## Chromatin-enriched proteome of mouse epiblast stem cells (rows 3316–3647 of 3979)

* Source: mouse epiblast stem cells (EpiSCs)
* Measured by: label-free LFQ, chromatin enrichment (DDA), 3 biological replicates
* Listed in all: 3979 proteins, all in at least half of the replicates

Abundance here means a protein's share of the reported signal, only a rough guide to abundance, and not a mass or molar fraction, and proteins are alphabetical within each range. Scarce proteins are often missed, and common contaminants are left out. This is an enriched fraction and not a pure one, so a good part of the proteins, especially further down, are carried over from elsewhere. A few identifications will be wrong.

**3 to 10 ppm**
RIKEN cDNA 2200002D01 gene (2200002D01Rik) [Q9D809]; Protein AAR2 homolog (Aar2) [Q9D2V5]; Iron-sulfur clusters transporter ABCB7, mitochondrial (Abcb7) [Q61102]: usual location: mitochondrion; 3-ketoacyl-CoA thiolase A, peroxisomal (Acaa1a) [Q921H8]: usual location: peroxisome; Complex I assembly factor ACAD9, mitochondrial (Acad9) [Q8JZN5]: usual location: mitochondrion; Beta-centractin (Actr1b) [Q8R5C5]: usual location: cytoplasm and cytoskeleton; Probable inactive tRNA-specific adenosine deaminase-like protein 3 (Adat3) [Q6PAT0]; ADP-dependent glucokinase (Adpgk) [Q8VDL4]: usual location: secreted; Zinc finger protein AEBP2 (Aebp2) [Q9Z248]: usual location: nucleus; Angiogenic factor with G patch and FHA domains 1 (Aggf1) [Q7TN31]: usual location: cytoplasm and secreted; Glycogen debranching enzyme (Agl) [F8VPN4]; Alkyldihydroxyacetonephosphate synthase, peroxisomal (Agps) [Q8C0I1]: usual location: peroxisome; Delta-1-pyrroline-5-carboxylate dehydrogenase, mitochondrial (Aldh4a1) [Q8CHT0]: usual location: mitochondrion; Activating molecule in BECN1-regulated autophagy protein 1 (Ambra1) [A2AH22]: usual location: endoplasmic reticulum and cytoplasm; AMMECR1-like protein (Ammecr1l) [Q8JZZ6]; AMP deaminase 2 (Ampd2) [Q9DBT5]; Ankyrin repeat and LEM domain-containing protein 2 (Ankle2) [Q6P1H6]: usual location: endoplasmic reticulum.
AP-1 complex subunit sigma-1A (Ap1s1) [P61967]: usual location: Golgi and cytoplasmic vesicle membrane; Methylthioribulose-1-phosphate dehydratase (Apip) [Q9WVQ5]: usual location: cytoplasm; Aprataxin (Aptx) [Q7TQC5]: usual location: nucleus and nucleoplasm; ADP-ribosylation factor GTPase-activating protein 1 (Arfgap1) [Q9EPJ9]: usual location: cytoplasm and Golgi; Brefeldin A-inhibited guanine nucleotide-exchange protein 1 (Arfgef1) [G3X9K3]: usual location: cytoplasm and perinuclear region; ARL14 effector protein (Arl14ep) [Q8BIX3]: usual location: cytoplasm; ADP-ribosylation factor-like protein 2 (Arl2) [Q9D0J4]: usual location: mitochondrion and cytoplasm; ADP-ribosylation factor-like protein 3 (Arl3) [Q9WUL7]: usual location: Golgi and cytoplasm; Outer mitochondrial transmembrane helix translocase (Atad1) [Q9D5T0]: usual location: mitochondrion and peroxisome; Autophagy-related protein 16-1 (Atg16l1) [Q8C0J2]: usual location: cytoplasm and preautophagosomal structure membrane; Sodium/potassium-transporting ATPase subunit beta-1 (Atp1b1) [P14094]: usual location: cell membrane and apical cell membrane; BAG family molecular chaperone regulator 1 (Bag1) [Q60739]: usual location: nucleus and cytoplasm; BAG family molecular chaperone regulator 5 (Bag5) [Q8CI32]; Ubiquitin carboxyl-terminal hydrolase BAP1 (Bap1) [Q99PU7]: usual location: cytoplasm and nucleus; Branched-chain-amino-acid aminotransferase, cytosolic (Bcat1) [P24288]: usual location: cytoplasm; 2-oxoisovalerate dehydrogenase subunit beta, mitochondrial (Bckdhb) [Q6P3A8]: usual location: mitochondrion; BCL-6 corepressor (Bcor) [Q8CGN4]: usual location: nucleus.
BRD4-interacting chromatin-remodeling complex-associated protein-like (Bicral) [Q8CHH5]; BRI3-binding protein (Bri3bp) [Q8BXV2]: usual location: mitochondrion; BRO1 domain-containing protein BROX (Brox) [Q8K2Q7]: usual location: nucleus; Serine/threonine-protein kinase BRSK2 (Brsk2) [Q69Z98]: usual location: cytoplasm and cytoskeleton; Transcription factor BTF3 (Btf3) [Q64152]: usual location: cytoplasm and nucleus; Calpain small subunit 1 (Capns1) [O88456]: usual location: cytoplasm and cell membrane; Coiled-coil domain-containing protein 9 (Ccdc9) [Q8VC31]; Coiled-coil domain-containing protein 93 (Ccdc93) [Q7TQK5]: usual location: early endosome; DNA replication factor Cdt1 (Cdt1) [Q8R4E9]: usual location: nucleus and chromosome; Centromere protein I (Cenpi) [Q8K1K4]: usual location: nucleus and chromosome; Centrosomal protein of 85 kDa (Cep85) [Q8BMK0]: usual location: cytoplasm and cytoskeleton; Cilia- and flagella-associated protein 36 (Cfap36) [Q8C6E0]: usual location: nucleus and cytoplasm; Charged multivesicular body protein 2b (Chmp2b) [Q8BJF9]: usual location: cytoplasm and cytosol; Cold-inducible RNA-binding protein (Cirbp) [P60824]: usual location: nucleus and nucleoplasm; CDGSH iron-sulfur domain-containing protein 1 (Cisd1) [Q91WS0]: usual location: mitochondrion; Cyclin-dependent kinases regulatory subunit 1 (Cks1b) [P61025]; Cyclin-dependent kinases regulatory subunit 2 (Cks2) [P56390].
Putative lipid scramblase CLPTM1 (Clptm1) [Q8VBZ3]: usual location: membrane; Claspin (Clspn) [Q80YR7]: usual location: nucleus; Clustered mitochondria protein homolog (Cluh) [Q5SW19]: usual location: cytoplasm and cytoplasmic granule; CCR4-NOT transcription complex subunit 8 (Cnot8) [Q9D8X5]: usual location: cytoplasm and nucleus; Conserved oligomeric Golgi complex subunit 6 (Cog6) [Q8R3I3]: usual location: Golgi; COMM domain-containing protein 6 (Commd6) [Q3V4B5]: usual location: nucleus and cytoplasm; Cysteine-rich PDZ-binding protein (Cript) [O70333]: usual location: cytoplasm and synapse; Quinone oxidoreductase-like protein 1 (Cryzl1) [Q921W4]: usual location: early endosome; Alpha-catulin (Ctnnal1) [O88327]: usual location: cytoplasm and cytoskeleton; CTP synthase 2 (Ctps2) [P70303]; CUE domain-containing protein 2 (Cuedc2) [Q9CXX9]: usual location: cytoplasm and nucleus; Cytohesin-2 (Cyth2/Cyth1) [P63034]: usual location: cell membrane and cytoplasm; Leydig cell tumor 10 kDa protein homolog (D8Ertd738e) [Q8R1F0]; D-dopachrome decarboxylase (Ddt) [O35215]: usual location: cytoplasm; DENN domain-containing protein 2B (Dennd2b) [Q924W7]: usual location: cytoplasm and cell cortex; Diacylglycerol kinase eta (Dgkh) [D3YXJ0]: usual location: cytoplasm and cell membrane; DnaJ homolog subfamily B member 12 (Dnajb12) [Q9QYI4]: usual location: endoplasmic reticulum and nucleus.
DnaJ homolog subfamily C member 11 (Dnajc11) [Q5U458]: usual location: mitochondrion; DnaJ homolog subfamily C member 24 (Dnajc24) [Q91ZF0]: usual location: cytoplasm and cytoskeleton; Developmental pluripotency-associated protein 5A (Dppa5a/Dppa5b) [Q9CQS7]: usual location: cytoplasm; Protein Dr1 (Dr1) [Q91WV0]: usual location: nucleus; Desmocollin-2 (Dsc2) [P55292]: usual location: cell membrane and cell junction; Dystonin (Dst) [Q91ZU6]: usual location: cytoplasm and cytoskeleton; E3 ubiquitin-protein ligase DTX3L (Dtx3l) [Q3UIR3]: usual location: cytoplasm and nucleus; Dual specificity protein phosphatase 12 (Dusp12) [Q9D0T2]: usual location: nucleus and cytoplasm; Dynein light chain roadblock-type 1 (Dynlrb1) [P62627]: usual location: cytoplasm and cytoskeleton; E9PXR0; Early endosome antigen 1 (Eea1) [Q8BL66]: usual location: cytoplasm and early endosome membrane; EF-hand domain-containing protein D2 (Efhd2) [Q9D8Y0]: usual location: membrane raft; EH domain-binding protein 1 (Ehbp1) [Q69ZW3]: usual location: cytoplasm and membrane; ER membrane protein complex subunit 1 (Emc1) [Q8C7X2]: usual location: endoplasmic reticulum; ER membrane protein complex subunit 2 (Emc2) [Q9CRD2]: usual location: endoplasmic reticulum; Enhancer of polycomb homolog 1 (Epc1) [Q8C9X6]: usual location: nucleus and cytoplasm; Epsin-1 (Epn1) [Q80VP1]: usual location: cytoplasm and cell membrane.
DNA excision repair protein ERCC-1 (Ercc1) [P07903]: usual location: nucleus; General transcription and DNA repair factor IIH helicase subunit XPD (Ercc2) [O08811]: usual location: nucleus and cytoplasm; Endoplasmic reticulum-Golgi intermediate compartment protein 1 (Ergic1) [Q9DC16]: usual location: endoplasmic reticulum and Golgi; Glutamate rich 1 (Erich1) [E9PY43]; Separin (Espl1) [P60330]: usual location: cytoplasm and nucleus; Transcription factor ETV6 (Etv6) [P97360]: usual location: nucleus; Exocyst complex component 6B (Exoc6b) [A6H5Z3]; Acyl-CoA (8-3)-desaturase (Fads1) [Q920L1]: usual location: endoplasmic reticulum and mitochondrion; Protein FAM83H (Fam83h) [Q148V8]: usual location: cytoplasm and cytoskeleton; F-box only protein 28 (Fbxo28) [Q8BIG4]: usual location: chromosome and centromere; F-BAR domain only protein 2 (Fcho2) [Q3UQN2]: usual location: membrane and clathrin-coated pit; Mitochondrial fission 1 protein (Fis1) [Q9CQ92]: usual location: mitochondrion and peroxisome; FK506-binding protein 15 (Fkbp15) [Q6P9Q6]: usual location: cytoplasm and cell projection; FAD synthase (Flad1) [Q8R123]: usual location: cytoplasm; GAS2-like protein 3 (Gas2l3) [Q3UWW6]: usual location: cytoplasm and cytoskeleton; 2-amino-3-ketobutyrate coenzyme A ligase, mitochondrial (Gcat) [O88986]: usual location: mitochondrion and nucleus; Glycolipid transfer protein (Gltp) [Q9JL62]: usual location: cytoplasm.
Mannose-1-phosphate guanylyltransferase catalytic subunit beta (Gmppb) [Q8BTZ7]: usual location: cytoplasm; Golgi phosphoprotein 3 (Golph3) [Q9CRA5]: usual location: Golgi and mitochondrion; Aspartate aminotransferase, mitochondrial (Got2) [P05202]: usual location: mitochondrion and cell membrane; G patch domain-containing protein 1 (Gpatch1) [Q9DBM1]; G-protein coupled receptor-associated sorting protein 1 (Gprasp1) [Q5U4C1]: usual location: cytoplasm; Alanine aminotransferase 2 (Gpt2) [Q8BGT5]; Growth factor receptor-bound protein 7 (Grb7) [Q03160]: usual location: cytoplasm and cell projection; Protein C10 (Grcc10) [O35127]: usual location: cytoplasm; General transcription factor II-I repeat domain-containing protein 1 (Gtf2ird1) [Q9JI57]: usual location: nucleus; Glycogen [starch] synthase, muscle (Gys1) [Q9Z1E4]; Serine/threonine-protein kinase haspin (Haspin) [Q9Z0R0]: usual location: nucleus and chromosome; HEAT repeat-containing protein 6 (Heatr6) [Q6P1G0]; DNA helicase B (Helb) [Q6NVF4]: usual location: nucleus and cytoplasm; Protein HGH1 homolog (Hgh1) [Q8C3I8]; High mobility group protein HMGI-C (Hmga2) [P52927]: usual location: nucleus; HCLS1-binding protein 3 (Hs1bp3) [Q3TC93]; Heat shock-related 70 kDa protein 2 (Hspa2) [P17156]: usual location: cytoplasm and cytoskeleton.
Huntingtin (Htt) [P42859]: usual location: cytoplasm and nucleus; Isoamyl acetate-hydrolyzing esterase 1 homolog (Iah1) [Q9DB29]; Insulin-like growth factor-binding protein 5 (Igfbp5) [Q07079]: usual location: secreted and cytoplasm; Inositol monophosphatase 1 (Impa1) [O55023]: usual location: cytoplasm; Alpha-internexin (Ina) [P46660]; INO80 complex subunit E (Ino80e) [D3Z3H2]; Importin-13 (Ipo13) [Q8K0C1]: usual location: cytoplasm and nucleus; Insulin receptor substrate 1 (Irs1) [P35569]: usual location: cytoplasm and nucleus; Inositol 1,4,5-trisphosphate-gated calcium channel ITPR1 (Itpr1) [P11881]: usual location: endoplasmic reticulum and cytoplasmic vesicle; Histone acetyltransferase KAT2A (Kat2a) [Q9JHD2]: usual location: nucleus and chromosome; Histone acetyltransferase KAT5 (Kat5) [Q8CHK4]: usual location: nucleus and chromosome; Histone acetyltransferase KAT6A (Kat6a) [Q8BZ21]: usual location: nucleus and nucleolus; Kelch repeat and BTB domain-containing protein 2 (Kbtbd2) [G3X9X1]; Lysine-specific histone demethylase 1B (Kdm1b) [Q8CIG3]: usual location: nucleus and chromosome; Kelch-like ECH-associated protein 1 (Keap1) [Q9Z2X8]: usual location: cytoplasm and nucleus; Kinesin-like protein KIF3A (Kif3a) [P28741]: usual location: cytoplasm and cytoskeleton; Histone-lysine N-methyltransferase 2C (Kmt2c) [Q8BRH4]: usual location: nucleus.
Protein KTI12 homolog (Kti12) [Q9D1R2]; Lethal(3)malignant brain tumor-like protein 3 (L3mbtl3) [Q8BLB7]: usual location: nucleus; La-related protein 4B (Larp4b) [Q6A0A2]: usual location: cytoplasm and cytosol; Mitochondrial proton/calcium exchanger protein (Letm1) [Q9Z2I0]: usual location: mitochondrion; Lethal(2) giant larvae protein homolog 1 (Llgl1) [Q80Y17]: usual location: early endosome membrane and Golgi; Transcription factor MafG (Mafg) [O54790]: usual location: nucleus; Mastermind-like protein 1 (Maml1) [Q6T264]: usual location: nucleus; Ensconsin (Map7) [O88735]: usual location: cytoplasm and perinuclear region; Mitogen-activated protein kinase 7 (Mapk7) [Q9WVS8]: usual location: cytoplasm and nucleus; Mitogen-activated protein kinase 8 (Mapk8) [Q91Y86]: usual location: cytoplasm and nucleus; Mitogen-activated protein kinase 9 (Mapk9) [Q9WTU6]: usual location: cytoplasm and nucleus; Mediator of RNA polymerase II transcription subunit 13 (Med13) [Q5SWW4]: usual location: nucleus; tRNA N(3)-cytidine methyltransferase METTL6 (Mettl6) [Q8BVH9]: usual location: cytoplasm and nucleus; Mex3 RNA binding family member A (Mex3a) [G3UYU0]; [F-actin]-monooxygenase MICAL1 (Mical1) [Q8VDP3]: usual location: cytoplasm and cytoskeleton; Malectin (Mlec) [Q6ZQI3]: usual location: endoplasmic reticulum; Max-binding protein MNT (Mnt) [O08789]: usual location: nucleus.
Multiple PDZ domain protein (Mpdz) [Q8VBX6]: usual location: cell membrane and apical cell membrane; MPN domain-containing protein (Mpnd) [Q3TV65]; 55 kDa erythrocyte membrane protein (Mpp1) [P70290]: usual location: cell membrane and cell projection; MAGUK p55 subfamily member 7 (Mpp7) [Q8BVD5]: usual location: membrane and lateral cell membrane; Mevalonate kinase (Mvk) [Q9R008]: usual location: cytoplasm and peroxisome; Major vault protein (Mvp) [Q9EQK5]: usual location: cytoplasm and nucleus; Deubiquitinase MYSM1 (Mysm1) [Q69Z66]: usual location: nucleus and cytoplasm; N-alpha-acetyltransferase 16, NatA auxiliary subunit (Naa16) [Q9DBB4]; Neurochondrin (Ncdn) [Q9Z0E0]: usual location: cytoplasm and cytosol; SH2/SH3 adapter protein Nck1 (Nck1) [Q99M51]: usual location: cytoplasm and endoplasmic reticulum; NADH-ubiquinone oxidoreductase 75 kDa subunit, mitochondrial (Ndufs1) [Q91VD9]: usual location: mitochondrion; Nectin-2 (Nectin2) [P32507]: usual location: cell membrane; Cysteine desulfurase (Nfs1) [Q9Z1J3]: usual location: mitochondrion; Protein Niban 2 (Niban2) [Q8R1F1]: usual location: cytoplasm and cytosol; NAD(P) transhydrogenase, mitochondrial (Nnt) [Q61941]: usual location: mitochondrion; RNA-binding protein Nova-2 (Nova2) [A0A1W2P872]: usual location: nucleus; Probable aminopeptidase NPEPL1 (Npepl1) [Q6NSR8].
Nuclear receptor subfamily 2 group C member 1 (Nr2c1) [Q505F1]: usual location: nucleus and pml body; Nuclear receptor subfamily 2 group C member 2 (Nr2c2) [P49117]: usual location: nucleus; Histone-lysine N-methyltransferase NSD3 (Nsd3) [Q6P2L6]: usual location: nucleus and chromosome; Kinetochore-associated protein NSL1 homolog (Nsl1) [Q8K305]: usual location: nucleus and chromosome; 5'(3')-deoxyribonucleotidase, cytosolic type (Nt5c) [Q9JM14]: usual location: cytoplasm; Diphosphoinositol polyphosphate phosphohydrolase 2 (Nudt4/Nudt11/Nudt10) [Q8R2U6]: usual location: cytoplasm; Nucleoporin NUP42 (Nup42) [Q8CIC2]: usual location: nucleus and nuclear pore complex; Nucleoredoxin (Nxn) [P97346]: usual location: cytoplasm and cytosol; Origin recognition complex subunit 6 (Orc6) [Q66JV6]; Oxysterol-binding protein-related protein 9 (Osbpl9) [A2A8Z1]: usual location: late endosome membrane and Golgi; Prolyl 4-hydroxylase subunit alpha-1 (P4ha1) [Q60715]: usual location: endoplasmic reticulum; Partner and localizer of BRCA2 (Palb2) [Q3U0P1]: usual location: nucleus; Protein PALS2 (Pals2) [Q9JLB0]: usual location: membrane; PAS domain-containing serine/threonine-protein kinase (Pask) [Q8CEE6]: usual location: cytoplasm and nucleus; Propionyl-CoA carboxylase alpha chain, mitochondrial (Pcca) [Q91ZA3]: usual location: mitochondrion; Phosducin-like protein (Pdcl) [Q9DBX2]: usual location: cell projection and cilium; Dual specificity calcium/calmodulin-dependent 3',5'-cyclic nucleotide phosphodiesterase 1B (Pde1b) [Q01065]: usual location: cytoplasm and cytosol.
Peroxisomal biogenesis factor 19 (Pex19) [Q8VCI5]: usual location: cytoplasm and peroxisome; Phagosome assembly factor 1 (Phaf1) [Q922R1]: usual location: cytoplasm and preautophagosomal structure; E3 SUMO-protein ligase PIAS1 (Pias1) [O88907]: usual location: nucleus and pml body; Progesterone immunomodulatory binding factor 1 (Pibf1) [E9Q6K3]; Pirin (Pir) [Q9D711]: usual location: nucleus and cytoplasm; 1-phosphatidylinositol 4,5-bisphosphate phosphodiesterase beta-3 (Plcb3) [P51432]: usual location: cytoplasm and membrane; Procollagen-lysine,2-oxoglutarate 5-dioxygenase 2 (Plod2) [Q9R0B9]: usual location: rough endoplasmic reticulum membrane; Pyridoxal phosphate homeostasis protein (Plpbp) [Q9Z2Y8]; DNA-directed RNA polymerase II subunit RPB4 (Polr2d) [Q9D7M8]: usual location: nucleus; Protein phosphatase 1D (Ppm1d) [Q9QZ67]: usual location: nucleus and cytoplasm; Serine/threonine-protein phosphatase 2A 56 kDa regulatory subunit epsilon isoform (Ppp2r5e) [Q61151]: usual location: cytoplasm; Serine/threonine-protein phosphatase 6 catalytic subunit (Ppp6c) [Q9CQR6]: usual location: mitochondrion and cytoplasm; PR domain zinc finger protein 10 (Prdm10) [Q3UTQ7]: usual location: nucleus; PR domain zinc finger protein 15 (Prdm15) [E9Q8T2]: usual location: nucleus; Peroxiredoxin-5, mitochondrial (Prdx5) [P99029]: usual location: mitochondrion and cytoplasm; Protein kinase C delta type (Prkcd) [P28867]: usual location: cytoplasm and perinuclear region; Protein arginine N-methyltransferase 9 (Prmt9) [Q3U3W5]: usual location: cytoplasm.
Phosphoribosyl pyrophosphate synthase-associated protein 2 (Prpsap2) [Q8R574]; Proline-rich protein 14 (Prr14) [Q7TPN9]: usual location: chromosome and nucleus; Proteasome subunit beta type-5 (Psmb5) [O55234]: usual location: cytoplasm and nucleus; 26S proteasome non-ATPase regulatory subunit 10 (Psmd10) [Q9Z2X2]: usual location: cytoplasm and nucleus; Parathymosin (Ptms) [Q9D0J8]; Prostate tumor-overexpressed gene 1 protein homolog (Ptov1) [Q91VU8]: usual location: cytoplasm and nucleus; Peptidyl-tRNA hydrolase 2, mitochondrial (Ptrh2) [Q8R2Y8]: usual location: mitochondrion; Pumilio homolog 2 (Pum2) [Q80U58]: usual location: cytoplasm and cytoplasmic granule; Pseudouridylate synthase PUS7L (Pus7l) [Q8CE46]; Uncharacterized protein C15orf39 homolog (Q3TEI4); Uncharacterized protein C3orf38 homolog (Q3TTL0); Uncharacterized protein C1orf198 homolog (Q8C3W1): usual location: cytoplasm; Queuine tRNA-ribosyltransferase catalytic subunit 1 (Qtrt1) [Q9JMA2]: usual location: cytoplasm and mitochondrion; Ras-related protein Rab-23 (Rab23) [P35288]: usual location: cell membrane and cytoplasm; Ras-related protein Ral-B (Ralb) [Q9JIW9]: usual location: cell membrane and midbody; Ran-binding protein 9 (Ranbp9) [P69566]: usual location: cytoplasm and cell membrane; Rap1 GTPase-GDP dissociation stimulator 1 (Rap1gds1) [E9Q912]: usual location: cytoplasm and cytosol.
Retinoic acid receptor gamma (Rarg) [P18911]: usual location: nucleus and cytoplasm; RNA-binding motif, single-stranded-interacting protein 2 (Rbms2) [Q8VC70]: usual location: nucleus; RING finger and CHY zinc finger domain-containing protein 1 (Rchy1) [Q9CR50]: usual location: nucleus and cytoplasm; Transcription factor p65 (Rela) [Q04207]: usual location: nucleus and cytoplasm; DNA-binding protein Rfx5 (Rfx5) [Q9JL61]: usual location: nucleus; 2-iminobutanoate/2-iminopropanoate deaminase (Rida) [P52760]: usual location: cytoplasm and nucleus; Ribonuclease H1 (Rnaseh1) [O70338]: usual location: cytoplasm; E3 ubiquitin-protein ligase RNF138 (Rnf138) [Q9CQE0]: usual location: chromosome; RING finger protein 17 (Rnf17) [Q99MV7]: usual location: cytoplasm and nucleus; RING finger protein 214 (Rnf214) [Q8BFU3]; Ribonuclease P protein subunit p38 (Rpp38) [Q80UU2]: usual location: nucleus and nucleolus; Ribosomal protein S6 kinase alpha-5 (Rps6ka5) [Q8C050]: usual location: nucleus; Ribosomal protein S6 kinase beta-1 (Rps6kb1) [Q8BSK8]: usual location: cytoplasm and synapse; Retinoic acid receptor RXR-beta (Rxrb) [P28704]: usual location: nucleus and cytoplasm; S100P-binding protein (S100pbp) [Q9D5K4]: usual location: nucleus; Stearoyl-CoA desaturase 2 (Scd2/Scd3) [P13011]: usual location: endoplasmic reticulum and microsome membrane; Succinate dehydrogenase [ubiquinone] iron-sulfur subunit, mitochondrial (Sdhb) [Q9CQA3]: usual location: mitochondrion.
Sentrin-specific protease 7 (Senp7) [Q8BUH8]: usual location: cytoplasm; Septin-8 (Septin8) [Q8CHH9]: usual location: cytoplasm and cytoskeleton; Glia-derived nexin (Serpine2) [Q07235]: usual location: secreted and extracellular space; SEC14 domain and spectrin repeat-containing protein 1 (Sestd1) [Q80UK0]; Histone-lysine N-methyltransferase SETD5 (Setd5) [Q5XJV7]: usual location: nucleus and chromosome; SAGA-associated factor 29 (Sgf29) [Q9DA08]: usual location: nucleus; SH3 domain-binding protein 1 (Sh3bp1) [P55194]: usual location: cell projection and cell junction; Endophilin-B1 (Sh3glb1) [Q9JK48]: usual location: cytoplasm and Golgi; Endophilin-B2 (Sh3glb2) [Q8R3V5]: usual location: cytoplasm; Homeobox protein SIX4 (Six4) [Q61321]: usual location: nucleus and cytoplasm; SKA complex subunit 3 (Ska3) [Q8C263]: usual location: cytoplasm and cytoskeleton; Tricarboxylate transport protein, mitochondrial (Slc25a1) [Q8JZU2]: usual location: mitochondrion; Mothers against decapentaplegic homolog 1 (Smad1/Smad5) [P70340]: usual location: cytoplasm and nucleus; Structural maintenance of chromosomes protein 1B (Smc1b) [Q920F6]: usual location: nucleus and chromosome; Telomerase-binding protein EST1A (Smg6) [P61406]: usual location: nucleus and nucleolus; Vacuolar-sorting protein SNF8 (Snf8) [Q9CZ28]: usual location: cytoplasm and endosome membrane; Small nuclear ribonucleoprotein G (Snrpg) [P62309]: usual location: cytoplasm and cytosol.
Sorting nexin-12 (Snx12) [O70493]: usual location: membrane; SPARC (Sparc) [P07214]: usual location: secreted and extracellular space; Signal peptidase complex subunit 2 (Spcs2) [Q9CYN2]: usual location: endoplasmic reticulum; Signal recognition particle 14 kDa protein (Srp14) [P16254]: usual location: cytoplasm; Signal recognition particle 19 kDa protein (Srp19) [Q9D104]; Signal recognition particle 9 kDa protein (Srp9) [P49962]: usual location: cytoplasm; Serine/threonine-protein kinase 17B (Stk17b) [Q8BG48]: usual location: nucleus and cell membrane; Syntaxin-binding protein 1 (Stxbp1) [O08599]: usual location: cytoplasm and cytosol; Extracellular sulfatase Sulf-1 (Sulf1) [Q8K007]: usual location: endoplasmic reticulum and Golgi; Transcription factor SPT20 homolog (Supt20h) [Q7TT00]; TGF-beta-activated kinase 1 and MAP3K7-binding protein 1 (Tab1) [Q8CF89]: usual location: cytoplasm and cytosol; Transforming, acidic coiled-coil containing protein 2 (Tacc2) [E9Q8T1]; TATA box-binding protein-associated factor RNA polymerase I subunit A (Taf1a) [P97357]: usual location: nucleus and nucleolus; Transcription initiation factor TFIID subunit 8 (Taf8) [Q9EQH4]: usual location: nucleus and cytoplasm; Serine/threonine-protein kinase TAO3 (Taok3) [Q8BYC6]: usual location: cytoplasm and cell membrane; RISC-loading complex subunit TARBP2 (Tarbp2) [P97473]: usual location: cytoplasm and perinuclear region; TBC1 domain family member 2A (Tbc1d2) [B1AVH7]: usual location: cytoplasm and cytoplasmic vesicle.
TBC1 domain family member 22A (Tbc1d22a) [Q8R5A6]; Transcription elongation factor A protein-like 9 (Tceal9) [Q9DD24]: usual location: nucleus; Transforming growth factor beta-1-induced transcript 1 protein (Tgfb1i1) [Q62219]: usual location: cell junction and focal adhesion; Tight junction-associated protein 1 (Tjap1) [Q9DCD5]: usual location: Golgi and cell junction; Triokinase/FMN cyclase (Tkfc) [Q8VC30]; Transmembrane 9 superfamily member 2 (Tm9sf2) [P58021]: usual location: endosome membrane and Golgi; Transmembrane protein 11, mitochondrial (Tmem11) [Q8BK08]: usual location: mitochondrion; Transmembrane protein 265 (Tmem265) [E9Q8G3]; Transmembrane protein 33 (Tmem33) [Q9CR67]: usual location: endoplasmic reticulum and melanosome; Transmembrane protein 43 (Tmem43) [Q9DBS1]: usual location: endoplasmic reticulum and nucleus; Apoptosis-stimulating of p53 protein 2 (Tp53bp2) [Q8CG79]: usual location: cytoplasm and perinuclear region; Tumor necrosis factor receptor type 1-associated DEATH domain protein (Tradd) [Q3U0V2]: usual location: nucleus and cytoplasm; Trafficking protein particle complex subunit 11 (Trappc11) [B2RXC1]: usual location: Golgi; Tripartite motif family-like 2 (Triml2) [E9PW10]; Triple functional domain protein (Trio) [Q0KL02]: usual location: cytoplasm and cell projection; tRNA (adenine(58)-N(1))-methyltransferase catalytic subunit TRMT61A (Trmt61a) [Q80XC2]: usual location: nucleus; Pseudouridylate synthase TRUB1 (Trub1) [Q8C0D0]: usual location: nucleus and cytoplasm.
tRNA-splicing endonuclease subunit Sen54 (Tsen54) [Q8C2A2]: usual location: nucleus and nucleolus; Tetratricopeptide repeat protein 21B (Ttc21b) [Q0HA38]: usual location: cytoplasm and cytoskeleton; Tetratricopeptide repeat protein 33 (Ttc33) [Q9D6K7]; Gamma-tubulin complex component 4 (Tubgcp4) [Q9D4F8]: usual location: cytoplasm and cytoskeleton; Twinfilin-2 (Twf2) [Q9Z0P5]: usual location: cytoplasm and cytoskeleton; Gamma-taxilin (Txlng) [Q8BHN1]: usual location: nucleus and cytoplasm; (E3-independent) E2 ubiquitin-conjugating enzyme UBE2O (Ube2o) [Q6ZPJ3]: usual location: cytoplasm and nucleus; Ubiquitin-conjugating enzyme E2 Q1 (Ube2q1) [Q7TSS2]: usual location: nucleus and cell projection; Ubiquitin-conjugating enzyme E2 T (Ube2t) [Q9CQ37]: usual location: nucleus; UBX domain-containing protein 6 (Ubxn6) [Q99PL6]: usual location: cytoplasm and cytosol; Ubiquitin-fold modifier-conjugating enzyme 1 (Ufc1) [Q9CR09]; Serine/threonine-protein kinase ULK1 (Ulk1) [O70405]: usual location: cytoplasm and cytosol; RING finger protein unkempt homolog (Unk) [Q8BL48]: usual location: cytoplasm; Upstream stimulatory factor 2 (Usf2) [Q64705]: usual location: nucleus; Ubiquitin carboxyl-terminal hydrolase 42 (Usp42) [B2RQC2]; Vacuolar protein sorting-associated protein 11 homolog (Vps11) [Q91W86]: usual location: late endosome membrane and lysosome; Vacuolar protein sorting-associated protein 26B (Vps26b) [Q8C0E2]: usual location: cytoplasm and membrane.
Vacuolar protein sorting-associated protein 33B (Vps33b) [P59016]: usual location: late endosome membrane and lysosome; WASH complex subunit 1 (Washc1) [Q8VDD8]: usual location: early endosome membrane and recycling endosome membrane; WASH complex subunit 4 (Washc4) [Q3UMB9]: usual location: early endosome; WD repeat-containing protein 11 (Wdr11) [Q8K1X1]: usual location: cytoplasm and cytoskeleton; Bifunctional 3'-5' exonuclease/ATP-dependent helicase WRN (Wrn) [O09053]: usual location: nucleus and nucleolus; Zinc finger and BTB domain-containing protein 1 (Zbtb1) [Q91VL9]: usual location: nucleus and nucleoplasm; Zinc finger CCCH type containing 7B (Zc3h7b) [F8VPP8]; Zinc finger CCCH-type antiviral protein 1 (Zc3hav1) [Q3UPF5]: usual location: cytoplasm and nucleus; Zinc finger CCHC domain-containing protein 3 (Zcchc3) [Q8BPK2]: usual location: cytoplasm; AN1-type zinc finger protein 1 (Zfand1) [Q8BFR6]: usual location: cytoplasm and stress granule; AN1-type zinc finger protein 6 (Zfand6) [Q9DCH6]: usual location: cytoplasm; Zinc finger protein 1 (Zfp1) [P08042]: usual location: nucleus; Zinc finger protein 362 (Zfp362) [B1ASA5]; Zfp617 protein (Zfp617) [Q91WM0]; Zinc finger protein 64 (Zfp64) [Q99KE8]: usual location: nucleus; Zinc finger protein 97 (Zfp97) [E9PZP6]; Zinc finger FYVE domain-containing protein 16 (Zfyve16) [Q80U44]: usual location: cytoplasm and early endosome membrane.
Zinc finger protein 143 (Znf143) [O70230]: usual location: nucleus; Zinc finger protein 260 (Znf260) [Q62513]: usual location: nucleus; Zinc finger protein 319 (Znf319) [Q9ERR8]: usual location: nucleus; Zinc finger protein 496 (Znf496) [Q5SXI5]: usual location: nucleus; Zinc finger protein 518A (Znf518a) [B2RRF6]: usual location: nucleus; Zinc finger protein 574 (Znf574) [Q8BY46]: usual location: nucleus; Zinc finger protein 865 (Znf865) [Q3U3I9]: usual location: nucleus; Zinc finger and SCAN domain-containing protein 26 (Zscan26) [Q5RJ54]: usual location: nucleus; Protein zyg-11 homolog B (Zyg11b) [Q3UFS0].